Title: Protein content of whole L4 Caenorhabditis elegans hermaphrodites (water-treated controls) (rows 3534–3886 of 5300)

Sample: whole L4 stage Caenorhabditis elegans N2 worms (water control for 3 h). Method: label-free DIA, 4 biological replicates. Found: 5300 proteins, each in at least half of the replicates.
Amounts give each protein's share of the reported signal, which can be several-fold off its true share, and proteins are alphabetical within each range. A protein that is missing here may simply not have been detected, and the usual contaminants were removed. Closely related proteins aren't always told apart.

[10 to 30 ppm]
{"Gene or accession": "abhd-3.2", "Name": "Protein abhd-3.2"}
{"Gene or accession": "acp-1", "Name": "Putative acid phosphatase 1"}
{"Gene or accession": "adbp-1", "Name": "Adr-2-binding protein 1"}
{"Gene or accession": "add-2", "Name": "Adducin-related protein 2"}
{"Gene or accession": "ani-1", "Name": "Anillin-like protein 1"}
{"Gene or accession": "ani-3", "Name": "Anillin-like protein 3"}
{"Gene or accession": "arl-5", "Name": "ADP-ribosylation factor-like protein 5"}
{"Gene or accession": "B0379.3a", "Name": ""}
{"Gene or accession": "B0412.3a", "Name": "Foie-gras_1 domain-containing protein"}
{"Gene or accession": "B0495.5", "Name": "Uncharacterized protein B0495.5"}
{"Gene or accession": "B0507.2", "Name": "BRO1 domain-containing protein BROX homolog"}
{"Gene or accession": "B0564.2a", "Name": "Fe2OG dioxygenase domain-containing protein"}
{"Gene or accession": "C01A2.2a", "Name": ""}
{"Gene or accession": "C01G8.9a", "Name": "ARID domain-containing protein"}
{"Gene or accession": "C02D5.2", "Name": "GILT-like protein C02D5.2"}
{"Gene or accession": "C04E6.11", "Name": ""}
{"Gene or accession": "C06A8.6", "Name": "LRRcap domain-containing protein"}
{"Gene or accession": "C06H2.3a", "Name": "Glucosamine 6-phosphate N-acetyltransferase"}
{"Gene or accession": "C07H6.8", "Name": ""}
{"Gene or accession": "C08D8.2b", "Name": ""}
{"Gene or accession": "C10C5.4", "Name": "M20_dimer domain-containing protein"}
{"Gene or accession": "C13B4.1a", "Name": "Cytochrome b561 domain-containing protein"}
{"Gene or accession": "C14B9.8", "Name": "Probable phosphorylase b kinase regulatory subunit alpha"}
{"Gene or accession": "C14F5.4", "Name": "Sidoreflexin"}
{"Gene or accession": "C16A3.8", "Name": ""}
{"Gene or accession": "C24A3.4", "Name": ""}
{"Gene or accession": "C26B2.1", "Name": ""}
{"Gene or accession": "C26C6.1a", "Name": "HMG box domain-containing protein"}
{"Gene or accession": "C29H12.1", "Name": "DALR_1 domain-containing protein"}
{"Gene or accession": "C32A3.3a", "Name": ""}
{"Gene or accession": "C34C6.6a", "Name": "TPR_REGION domain-containing protein"}
{"Gene or accession": "C34E11.1", "Name": "ENTH domain-containing protein"}
{"Gene or accession": "C34F6.2", "Name": "Col_cuticle_N domain-containing protein"}
{"Gene or accession": "C36B1.3", "Name": "RPOLD domain-containing protein"}
{"Gene or accession": "C39D10.8b", "Name": "DUF4440 domain-containing protein"}
{"Gene or accession": "C40D2.2", "Name": ""}
{"Gene or accession": "C42C1.10", "Name": ""}
{"Gene or accession": "C43H8.2", "Name": "Repressor of RNA polymerase III transcription MAF1"}
{"Gene or accession": "C44B12.5", "Name": ""}
{"Gene or accession": "C44H4.4", "Name": "Chorein_N domain-containing protein"}
{"Gene or accession": "C46E10.4", "Name": ""}
{"Gene or accession": "C47B2.8", "Name": ""}
{"Gene or accession": "C47D12.2", "Name": ""}
{"Gene or accession": "C47E8.4", "Name": "Protein FAM50 homolog"}
{"Gene or accession": "C50D2.7", "Name": "Probable ADP-dependent glucokinase"}
{"Gene or accession": "C50F4.11", "Name": ""}
{"Gene or accession": "C53A5.17", "Name": "tRNA (guanine(37)-N(1))-methyltransferase"}
{"Gene or accession": "C54E4.5", "Name": ""}
{"Gene or accession": "cec-3", "Name": "Chromo domain-containing protein cec-3"}
{"Gene or accession": "ceeh-2", "Name": "Epoxide hydrolase 2"}
{"Gene or accession": "cox-16", "Name": "Cytochrome c oxidase assembly protein COX16 homolog, mitochondrial"}
{"Gene or accession": "crld-1", "Name": "Protein disulfide isomerase crld-1"}
{"Gene or accession": "crn-7", "Name": "Cell-death-related nuclease 7"}
{"Gene or accession": "ctsa-4.1", "Name": "Serine carboxypeptidase ctsa-4.1"}
{"Gene or accession": "cul-4", "Name": "Cullin-4"}
{"Gene or accession": "cyc-2.2", "Name": "Probable cytochrome c 2.2"}
{"Gene or accession": "cyk-3", "Name": "Ubiquitin carboxyl-terminal hydrolase cyk-3"}
{"Gene or accession": "cyn-8", "Name": "Peptidyl-prolyl cis-trans isomerase 8"}
{"Gene or accession": "D1025.2", "Name": "Glycine cleavage system H protein"}
{"Gene or accession": "D2005.4", "Name": ""}
{"Gene or accession": "D2013.8a", "Name": ""}
{"Gene or accession": "D2092.2", "Name": ""}
{"Gene or accession": "DH11.2", "Name": ""}
{"Gene or accession": "E01A2.1a", "Name": "Aldo_ket_red domain-containing protein"}
{"Gene or accession": "E03G2.2", "Name": ""}
{"Gene or accession": "E04F6.4", "Name": ""}
{"Gene or accession": "E04F6.8", "Name": ""}
{"Gene or accession": "egl-21", "Name": "Carboxypeptidase E"}
{"Gene or accession": "egl-3", "Name": "Neuroendocrine convertase 2"}
{"Gene or accession": "F01F1.1a", "Name": ""}
{"Gene or accession": "F01G10.2", "Name": ""}
{"Gene or accession": "F07F6.8", "Name": ""}
{"Gene or accession": "F08A8.7", "Name": "FTH domain-containing protein"}
{"Gene or accession": "F09D12.1", "Name": "Ground-like domain-containing protein"}
{"Gene or accession": "F09F3.9", "Name": "Carn_acyltransf domain-containing protein"}
{"Gene or accession": "F10C1.9a", "Name": ""}
{"Gene or accession": "F10C2.5", "Name": "alpha-1,2-Mannosidase"}
{"Gene or accession": "F10D7.2", "Name": "MFS domain-containing protein"}
{"Gene or accession": "F10D7.3", "Name": "Uncharacterized monothiol glutaredoxin F10D7.3"}
{"Gene or accession": "F15B9.3a", "Name": ""}
{"Gene or accession": "F15E6.2b", "Name": "ShKT domain-containing protein"}
{"Gene or accession": "F15G9.1", "Name": "Uncharacterized protein F15G9.1"}
{"Gene or accession": "F16D3.2", "Name": "Tudor domain-containing protein"}
{"Gene or accession": "F17C11.12a", "Name": "MFS domain-containing protein"}
{"Gene or accession": "F21G4.1", "Name": "Solute carrier organic anion transporter family member"}
{"Gene or accession": "F22D6.6", "Name": ""}
{"Gene or accession": "F25B3.1", "Name": ""}
{"Gene or accession": "F25B4.4", "Name": ""}
{"Gene or accession": "F25B4.5", "Name": ""}
{"Gene or accession": "F25B5.5", "Name": "CDK5RAP1-like protein"}
{"Gene or accession": "F25E2.3", "Name": ""}
{"Gene or accession": "F25H2.1", "Name": ""}
{"Gene or accession": "F25H2.6", "Name": ""}
{"Gene or accession": "F25H8.2", "Name": ""}
{"Gene or accession": "F26E4.2", "Name": ""}
{"Gene or accession": "F28B3.9", "Name": "PlsC domain-containing protein"}
{"Gene or accession": "F29A7.6", "Name": "Protein F29A7.6"}
{"Gene or accession": "F32H2.7", "Name": ""}
{"Gene or accession": "F33E11.6b", "Name": "PHD-type domain-containing protein"}
{"Gene or accession": "F33H2.2", "Name": ""}
{"Gene or accession": "F35A5.1", "Name": ""}
{"Gene or accession": "F35D11.5", "Name": "Coiled-coil_56 domain-containing protein"}
{"Gene or accession": "F35H12.5", "Name": "Uncharacterized protein F35H12.5"}
{"Gene or accession": "F40G9.1", "Name": ""}
{"Gene or accession": "F41D9.2a", "Name": "DOMON domain-containing protein"}
{"Gene or accession": "F41G3.6", "Name": ""}
{"Gene or accession": "F42A9.5", "Name": "Cytochrome P450 family"}
{"Gene or accession": "F43B10.1d", "Name": ""}
{"Gene or accession": "F43G9.3", "Name": ""}
{"Gene or accession": "F44E2.9", "Name": "Uncharacterized protein F44E2.9"}
{"Gene or accession": "F45F2.10", "Name": "ANK_REP_REGION domain-containing protein"}
{"Gene or accession": "F45H11.3", "Name": ""}
{"Gene or accession": "F52C12.4a", "Name": ""}
{"Gene or accession": "F53C11.1a", "Name": "CUB_2 domain-containing protein"}
{"Gene or accession": "F53C11.8", "Name": "WD_REPEATS_REGION domain-containing protein"}
{"Gene or accession": "F53H8.3", "Name": "MFS domain-containing protein"}
{"Gene or accession": "F54E4.1a", "Name": "WD_REPEATS_REGION domain-containing protein"}
{"Gene or accession": "F55A12.2c", "Name": ""}
{"Gene or accession": "F55A4.5", "Name": ""}
{"Gene or accession": "F55F3.1", "Name": "AMPKBI domain-containing protein"}
{"Gene or accession": "F55F3.2a", "Name": "Carboxylic ester hydrolase"}
{"Gene or accession": "F55H12.4", "Name": ""}
{"Gene or accession": "F56A8.9", "Name": ""}
{"Gene or accession": "F56E3.3a", "Name": "Kinesin motor domain-containing protein"}
{"Gene or accession": "F57B10.8", "Name": ""}
{"Gene or accession": "F57C12.4", "Name": ""}
{"Gene or accession": "F57C12.5b", "Name": ""}
{"Gene or accession": "F58G11.3a", "Name": ""}
{"Gene or accession": "F59B2.3", "Name": "N-acetylglucosamine-6-phosphate deacetylase"}
{"Gene or accession": "fem-1", "Name": "Sex-determining protein fem-1"}
{"Gene or accession": "fld-1", "Name": "TLC domain-containing protein fld-1"}
{"Gene or accession": "fli-1", "Name": "Protein flightless-1 homolog"}
{"Gene or accession": "gcy-28", "Name": "Receptor-type guanylate cyclase gcy-28"}
{"Gene or accession": "gip-2", "Name": "Gamma-tubulin interacting protein 2"}
{"Gene or accession": "gly-11", "Name": "Putative polypeptide N-acetylgalactosaminyltransferase 11"}
{"Gene or accession": "gly-9", "Name": "Probable N-acetylgalactosaminyltransferase 9"}
{"Gene or accession": "gpb-2", "Name": "Guanine nucleotide-binding protein subunit beta-2"}
{"Gene or accession": "gpcp-2", "Name": "Putative glycerophosphocholine phosphodiesterase GPCPD1 homolog 2"}
{"Gene or accession": "gpx-3", "Name": "Glutathione peroxidase 3"}
{"Gene or accession": "H11E01.3c", "Name": ""}
{"Gene or accession": "H14N18.4a", "Name": ""}
{"Gene or accession": "H20J04.6", "Name": ""}
{"Gene or accession": "H24G06.1b", "Name": ""}
{"Gene or accession": "H27A22.1a", "Name": "Peptidase_M28 domain-containing protein"}
{"Gene or accession": "H27M09.1", "Name": ""}
{"Gene or accession": "hcf-1", "Name": "Host cell factor homolog hcf-1"}
{"Gene or accession": "hda-6", "Name": "Histone deacetylase 6"}
{"Gene or accession": "hmg-3", "Name": "FACT complex subunit ssrp1-B"}
{"Gene or accession": "hmp-2", "Name": "Beta-catenin-like protein hmp-2"}
{"Gene or accession": "ina-1", "Name": "Integrin alpha ina-1"}
{"Gene or accession": "irg-1", "Name": "Protein irg-1"}
{"Gene or accession": "isy-1", "Name": "Protein isy-1"}
{"Gene or accession": "jac-1", "Name": "Juxtamembrane domain-associated catenin"}
{"Gene or accession": "jhdm-1", "Name": "JmjC domain-containing histone demethylation protein 1"}
{"Gene or accession": "K02C4.3", "Name": "Probable ubiquitin carboxyl-terminal hydrolase K02C4.3"}
{"Gene or accession": "K02D10.1", "Name": "Putative NipSnap protein K02D10.1"}
{"Gene or accession": "K04F10.6a", "Name": "NTP_transf_2 domain-containing protein"}
{"Gene or accession": "K05C4.5", "Name": ""}
{"Gene or accession": "K07C5.3", "Name": "PARP-type domain-containing protein"}
{"Gene or accession": "K07F5.14", "Name": ""}
{"Gene or accession": "K07G5.1", "Name": "Carm_PH domain-containing protein"}
{"Gene or accession": "K07H8.1", "Name": "CAP-Gly domain-containing protein"}
{"Gene or accession": "K08H10.9", "Name": ""}
{"Gene or accession": "K09E4.2a", "Name": ""}
{"Gene or accession": "K11D2.5", "Name": ""}
{"Gene or accession": "K11E4.4a", "Name": ""}
{"Gene or accession": "kin-18", "Name": "Serine/threonine-protein kinase SULU"}
{"Gene or accession": "klp-19", "Name": "Kinesin-like protein klp-19"}
{"Gene or accession": "let-363", "Name": "Target of rapamycin homolog"}
{"Gene or accession": "lin-23", "Name": "F-box/WD repeat-containing protein lin-23"}
{"Gene or accession": "lin-5", "Name": "Spindle apparatus protein lin-5"}
{"Gene or accession": "lrk-1", "Name": "Leucine-rich repeat serine/threonine-protein kinase 1"}
{"Gene or accession": "M01B12.4a", "Name": ""}
{"Gene or accession": "M02B7.4a", "Name": ""}
{"Gene or accession": "M05D6.2", "Name": ""}
{"Gene or accession": "M70.4a", "Name": ""}
{"Gene or accession": "max-2", "Name": "Serine/threonine-protein kinase max-2"}
{"Gene or accession": "mbk-1", "Name": "Dual specificity tyrosine-phosphorylation-regulated kinase mbk-1"}
{"Gene or accession": "mdt-29", "Name": "Mediator of RNA polymerase II transcription subunit 29"}
{"Gene or accession": "mdt-8", "Name": "Mediator of RNA polymerase II transcription subunit 8"}
{"Gene or accession": "mei-1", "Name": "Meiotic spindle formation protein mei-1"}
{"Gene or accession": "mek-1", "Name": "Dual specificity mitogen-activated protein kinase kinase mek-1"}
{"Gene or accession": "mfap-1", "Name": "Microfibrillar-associated protein 1"}
{"Gene or accession": "mix-1", "Name": "Mitotic chromosome and X-chromosome-associated protein mix-1"}
{"Gene or accession": "mog-5", "Name": "Probable pre-mRNA-splicing factor ATP-dependent RNA helicase mog-5"}
{"Gene or accession": "mtm-3", "Name": "Phosphatidylinositol-3,5-bisphosphate 3-phosphatase MTMR3"}
{"Gene or accession": "mut-7", "Name": "Exonuclease mut-7"}
{"Gene or accession": "mutd-1", "Name": "Biogenesis of lysosome-related organelles complex 1 subunit 5"}
{"Gene or accession": "nas-36", "Name": "Zinc metalloproteinase nas-36"}
{"Gene or accession": "ncl-1", "Name": "B-box type zinc finger protein ncl-1"}
{"Gene or accession": "ndx-2", "Name": "Putative nudix hydrolase 2"}
{"Gene or accession": "nhr-49", "Name": "Nuclear hormone receptor family member nhr-49"}
{"Gene or accession": "nuaf-1", "Name": "Probable complex I intermediate-associated protein 30, mitochondrial"}
{"Gene or accession": "oaz-1", "Name": "Ornithine decarboxylase antizyme"}
{"Gene or accession": "ost-1", "Name": "SPARC"}
{"Gene or accession": "oxy-4", "Name": "Probable cytosolic Fe-S cluster assembly factor oxy-4"}
{"Gene or accession": "paqr-1", "Name": "Progestin and adipoQ receptor-like protein 1"}
{"Gene or accession": "parp-1", "Name": "Poly [ADP-ribose] polymerase 1"}
{"Gene or accession": "paxt-1", "Name": "Partner of xrn-2 protein 1"}
{"Gene or accession": "pcs-1", "Name": "Glutathione gamma-glutamylcysteinyltransferase"}
{"Gene or accession": "pde-6", "Name": "Probable 3',5'-cyclic phosphodiesterase pde-6"}
{"Gene or accession": "pfs-2", "Name": "pre-mRNA 3' end processing protein pfs-2"}
{"Gene or accession": "pir-1", "Name": "RNA/RNP complex-1-interacting phosphatase homolog"}
{"Gene or accession": "pkc-2", "Name": "Protein kinase C-like 2"}
{"Gene or accession": "plk-1", "Name": "Serine/threonine-protein kinase plk-1"}
{"Gene or accession": "popl-1", "Name": "Ribonucleases P/MRP protein subunit popl-1"}
{"Gene or accession": "pri-2", "Name": "DNA primase large subunit"}
{"Gene or accession": "ptc-1", "Name": "Protein patched homolog 1"}
{"Gene or accession": "R02F2.9", "Name": "RF_PROK_I domain-containing protein"}
{"Gene or accession": "R04B3.2", "Name": "Putative N(4)-(beta-N-acetylglucosaminyl)-L-asparaginase"}
{"Gene or accession": "R05G6.4", "Name": "Nitric oxide synthase-interacting protein homolog"}
{"Gene or accession": "R06B9.4", "Name": "Arrestin_C domain-containing protein"}
{"Gene or accession": "R07B7.11", "Name": "Alpha-galactosidase"}
{"Gene or accession": "R07E3.5a", "Name": "PlsC domain-containing protein"}
{"Gene or accession": "R11A5.1a", "Name": "AP-3 complex subunit beta"}
{"Gene or accession": "rab-33", "Name": "Ras-related protein Rab-33"}
{"Gene or accession": "rep-1", "Name": "Rab proteins geranylgeranyltransferase component A 1"}
{"Gene or accession": "ric-8", "Name": "Chaperone ric-8"}
{"Gene or accession": "rtfo-1", "Name": "RNA polymerase-associated protein RTF1 homolog"}
{"Gene or accession": "scpl-1", "Name": "CTD small phosphatase-like protein 1"}
{"Gene or accession": "sem-5", "Name": "Sex muscle abnormal protein 5"}
{"Gene or accession": "seu-1", "Name": "Protein seu-1"}
{"Gene or accession": "sid-2", "Name": "Systemic RNA interference defective protein 2"}
{"Gene or accession": "sir-2.2", "Name": "NAD-dependent protein deacylase sir-2.2"}
{"Gene or accession": "syd-2", "Name": "Liprin-alpha"}
{"Gene or accession": "T01D3.6a", "Name": ""}
{"Gene or accession": "T01G1.2", "Name": ""}
{"Gene or accession": "T02C5.1a", "Name": "TNFR-Cys domain-containing protein"}
{"Gene or accession": "T02C5.3a", "Name": ""}
{"Gene or accession": "T02H6.2", "Name": ""}
{"Gene or accession": "T03G11.6", "Name": ""}
{"Gene or accession": "T05A1.2", "Name": "Col_cuticle_N domain-containing protein"}
{"Gene or accession": "T05A12.3", "Name": ""}
{"Gene or accession": "T06E4.1", "Name": ""}
{"Gene or accession": "T06H11.4", "Name": "Molybdopterin molybdenumtransferase"}
{"Gene or accession": "T07C12.9", "Name": ""}
{"Gene or accession": "T07D3.7a", "Name": "Protein argonaute"}
{"Gene or accession": "T07F10.1a", "Name": "Aminopeptidase"}
{"Gene or accession": "T08G11.4a", "Name": ""}
{"Gene or accession": "T09F3.2", "Name": ""}
{"Gene or accession": "T10B10.3", "Name": ""}
{"Gene or accession": "T10B5.6", "Name": ""}
{"Gene or accession": "T10G3.6a", "Name": "U6 snRNA-associated Sm-like protein LSm2"}
{"Gene or accession": "T12A2.7", "Name": ""}
{"Gene or accession": "T14D7.2", "Name": "Acyl_transf_3 domain-containing protein"}
{"Gene or accession": "T16G1.6", "Name": "CHK domain-containing protein"}
{"Gene or accession": "T19B10.3", "Name": "Beta-galactosidase"}
{"Gene or accession": "T19D2.2", "Name": "TYR_PHOSPHATASE_2 domain-containing protein"}
{"Gene or accession": "T20F5.6", "Name": "RING-type domain-containing protein"}
{"Gene or accession": "T22F3.2a", "Name": "USP domain-containing protein"}
{"Gene or accession": "T23H2.3", "Name": ""}
{"Gene or accession": "T24G10.2", "Name": "SWIB domain-containing protein"}
{"Gene or accession": "T26A8.4", "Name": ""}
{"Gene or accession": "T27D12.1a", "Name": "MFS domain-containing protein"}
{"Gene or accession": "T28D9.4b", "Name": ""}
{"Gene or accession": "tbcd-1", "Name": "Tubulin-specific chaperone D"}
{"Gene or accession": "tbg-1", "Name": "Tubulin gamma chain"}
{"Gene or accession": "tric-1B.2", "Name": "Trimeric intracellular cation channel type 1B.2"}
{"Gene or accession": "trxr-2", "Name": "Probable glutathione reductase 2"}
{"Gene or accession": "ulp-1", "Name": "Sentrin-specific protease"}
{"Gene or accession": "unc-40", "Name": "Netrin receptor unc-40"}
{"Gene or accession": "usp-46", "Name": "Ubiquitin carboxyl-terminal hydrolase 46"}
{"Gene or accession": "vha-7", "Name": "V-type proton ATPase 116 kDa subunit a 4"}
{"Gene or accession": "vit-5", "Name": "Vitellogenin-5"}
{"Gene or accession": "VM106R.1", "Name": "BTB domain-containing protein"}
{"Gene or accession": "vps-16", "Name": "Vacuolar protein sorting-associated protein 16 homolog"}
{"Gene or accession": "vps-18", "Name": "Vacuolar protein sorting-associated protein 18 homolog"}
{"Gene or accession": "W03A5.7", "Name": "J domain-containing protein"}
{"Gene or accession": "W06B11.3", "Name": ""}
{"Gene or accession": "W09G3.7a", "Name": ""}
{"Gene or accession": "W10G11.19", "Name": ""}
{"Gene or accession": "wrt-4", "Name": "Warthog protein 4"}
{"Gene or accession": "Y104H12D.2", "Name": ""}
{"Gene or accession": "Y105C5B.9", "Name": "Phytanoyl-CoA dioxygenase domain-containing protein 1 homolog"}
{"Gene or accession": "Y105E8A.26a", "Name": ""}
{"Gene or accession": "Y106G6D.7", "Name": ""}
{"Gene or accession": "Y110A2AR.2d", "Name": "UBIQUITIN_CONJUGAT_2 domain-containing protein"}
{"Gene or accession": "Y116A8C.26a", "Name": ""}
{"Gene or accession": "Y119D3B.12a", "Name": ""}
{"Gene or accession": "Y18H1A.3e", "Name": "Rap-GAP domain-containing protein"}
{"Gene or accession": "Y32H12A.5", "Name": ""}
{"Gene or accession": "Y38C1AA.3a", "Name": "Isochorismatase domain-containing protein"}
{"Gene or accession": "Y38C1AB.4a", "Name": ""}
{"Gene or accession": "Y38F2AR.5a", "Name": ""}
{"Gene or accession": "Y39A1A.19a", "Name": "Dimethylaniline monooxygenase"}
{"Gene or accession": "Y39A3CR.3a", "Name": "TPR_REGION domain-containing protein"}
{"Gene or accession": "Y39G10AR.9a", "Name": "WD_REPEATS_REGION domain-containing protein"}
{"Gene or accession": "Y41C4A.32", "Name": "WD_REPEATS_REGION domain-containing protein"}
{"Gene or accession": "Y41C4A.9", "Name": ""}
{"Gene or accession": "Y41D4A.6a", "Name": "Glutamyl-tRNA(Gln) amidotransferase subunit A, mitochondrial"}
{"Gene or accession": "Y41E3.1a", "Name": ""}
{"Gene or accession": "Y43F4B.7", "Name": "Aa_trans domain-containing protein"}
{"Gene or accession": "Y45G5AL.1a", "Name": ""}
{"Gene or accession": "Y46C8AL.1", "Name": "C-type lectin domain-containing protein"}
{"Gene or accession": "Y47D3A.17a", "Name": "Oxysterol-binding protein"}
{"Gene or accession": "Y47D3B.1", "Name": "Glycosyltransferase family 92 protein"}
{"Gene or accession": "Y48C3A.20", "Name": ""}
{"Gene or accession": "Y48E1B.7", "Name": "C2H2-type domain-containing protein"}
{"Gene or accession": "Y48G10A.2a", "Name": ""}
{"Gene or accession": "Y48G8AL.14", "Name": "Clat_adaptor_s domain-containing protein"}
{"Gene or accession": "Y49E10.20", "Name": ""}
{"Gene or accession": "Y51A2D.18", "Name": "MFS domain-containing protein"}
{"Gene or accession": "Y52B11A.9", "Name": "Kin17_mid domain-containing protein"}
{"Gene or accession": "Y53C10A.6a", "Name": ""}
{"Gene or accession": "Y53F4B.23", "Name": ""}
{"Gene or accession": "Y53F4B.42", "Name": "Methyltransferase-like protein"}
{"Gene or accession": "Y54E5A.6", "Name": "DRBM domain-containing protein"}
{"Gene or accession": "Y54F10AR.2", "Name": ""}
{"Gene or accession": "Y54F10BM.13", "Name": ""}
{"Gene or accession": "Y54G11A.10a", "Name": "Protein lin-7 homolog"}
{"Gene or accession": "Y55F3BL.1", "Name": "Nudix hydrolase domain-containing protein"}
{"Gene or accession": "Y55F3BR.1", "Name": ""}
{"Gene or accession": "Y57A10A.25", "Name": ""}
{"Gene or accession": "Y57E12AL.6", "Name": ""}
{"Gene or accession": "Y57G11C.31", "Name": ""}
{"Gene or accession": "Y58A7A.1a", "Name": ""}
{"Gene or accession": "Y62E10A.11", "Name": "Putative guanine nucleotide exchange factor MSS4 homolog"}
{"Gene or accession": "Y62E10A.19", "Name": ""}
{"Gene or accession": "Y62E10A.9", "Name": ""}
{"Gene or accession": "Y65B4A.3", "Name": ""}
{"Gene or accession": "Y65B4BR.3", "Name": "SSD domain-containing protein"}
{"Gene or accession": "Y66D12A.10", "Name": "MIT_C domain-containing protein"}
{"Gene or accession": "Y66D12A.15", "Name": ""}
{"Gene or accession": "Y67D2.2", "Name": "Ubiquitin carboxyl-terminal hydrolase"}
{"Gene or accession": "Y69A2AR.16a", "Name": ""}
{"Gene or accession": "Y69A2AR.6", "Name": "V-SNARE coiled-coil homology domain-containing protein"}
{"Gene or accession": "Y69E1A.5", "Name": ""}
{"Gene or accession": "Y6B3B.9a", "Name": ""}
{"Gene or accession": "Y71H2AM.1", "Name": "Probable tRNA N6-adenosine threonylcarbamoyltransferase"}
{"Gene or accession": "Y71H2B.5", "Name": ""}
{"Gene or accession": "Y72A10A.1a", "Name": ""}
{"Gene or accession": "Y73B6BL.2", "Name": "HORMA domain-containing protein"}
{"Gene or accession": "Y73F8A.25a", "Name": ""}
{"Gene or accession": "Y76B12C.2", "Name": ""}
{"Gene or accession": "Y77E11A.15", "Name": "Col_cuticle_N domain-containing protein"}
{"Gene or accession": "Y7A9A.1", "Name": ""}
{"Gene or accession": "Y80D3A.5", "Name": "Cytochrome P450 family"}
{"Gene or accession": "Y94H6A.7", "Name": "LMWPc domain-containing protein"}
{"Gene or accession": "ZC168.1", "Name": ""}
{"Gene or accession": "ZC250.1a", "Name": ""}
{"Gene or accession": "ZC376.2a", "Name": "COesterase domain-containing protein"}
{"Gene or accession": "ZC376.6a", "Name": ""}
{"Gene or accession": "ZC506.3", "Name": ""}
{"Gene or accession": "ZC8.6", "Name": "PI3K\\/PI4K domain-containing protein"}
{"Gene or accession": "ZK1128.7", "Name": "SHSP domain-containing protein"}
{"Gene or accession": "ZK1236.1", "Name": "Translation factor GUF1 homolog, mitochondrial"}
{"Gene or accession": "ZK1248.11", "Name": "SP-RING-type domain-containing protein"}
{"Gene or accession": "ZK370.4", "Name": "Patatin-like phospholipase domain-containing protein ZK370.4"}
{"Gene or accession": "ZK809.2", "Name": "Tafazzin family protein"}
{"Gene or accession": "ZK930.1a", "Name": ""}
{"Gene or accession": "zyg-12", "Name": "Zygote defective protein 12"}
{"Gene or accession": "zyg-8", "Name": "Serine/threonine-protein kinase zyg-8"}
{"Gene or accession": "zyx-1", "Name": "Zyxin"}